## hsdR – Type I restriction-modification system, R subunit, Pseudomonas putida

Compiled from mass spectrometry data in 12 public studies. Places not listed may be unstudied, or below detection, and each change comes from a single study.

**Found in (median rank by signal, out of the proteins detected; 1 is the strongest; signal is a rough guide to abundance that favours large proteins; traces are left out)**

cultured cells | #1200 of 2100 (11 studies, middle half 980 to 1400)

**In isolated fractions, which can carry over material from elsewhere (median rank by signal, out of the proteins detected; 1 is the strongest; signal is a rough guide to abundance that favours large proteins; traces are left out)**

cultured cells, membranes | #480 of 2400 (1 study)

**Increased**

membrane-enriched fraction of cultured Pseudomonas putida BIRD-1 ΔaepXVW mutant cells; 2-aminoethylphosphonate as sole phosphorus source vs low phosphate: 1.7× (n=3)

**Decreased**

engineered Pseudomonas putida KT2440 strain 2162 cells; gacA deletion vs parent strain: 3.1× (n=4)
Pseudomonas putida KT2440 wild-type cells carrying plasmid pTE518; 2 g/L isoprenol vs glucose: 1.6× (n=2)